DHX15 – ATP-dependent RNA helicase DHX15 in Bos taurus

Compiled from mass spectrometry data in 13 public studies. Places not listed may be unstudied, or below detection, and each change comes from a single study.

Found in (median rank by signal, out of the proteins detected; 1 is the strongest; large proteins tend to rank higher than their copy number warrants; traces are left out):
MDBK cells (Bos taurus with Caprine alphaherpesvirus 1)	#280 of 3100 (1 study)
MDBK cells	#290 of 3100 (1 study)
rumen epithelium	#560 of 3000 (1 study)
blastocyst	#520 of 2200 (2 studies, 500 to 550)
anterior pituitary	#720 of 3800 (1 study)
cumulus cells	#540 of 2100 (1 study)
arcuate nucleus	#800 of 4300 (1 study)
kidney	#1200 of 5200 (1 study)
granulosa cells	#1200 of 4100 (1 study)
myoblasts	#1600 of 4800 (1 study)
submandibular gland	#1500 of 3100 (1 study)
testis	#1900 of 4400 (1 study)

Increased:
pools of 4 in vivo-developed embryos from Holstein donor cows | blastocyst vs 8-12 cell stage | quantified only in blastocyst (n=4)

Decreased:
primary bovine myoblast lines derived from skeletal muscle and expanded in culture | conventional differentiation medium vs undifferentiated myoblasts in myoblast medium | 1.5x (n=2)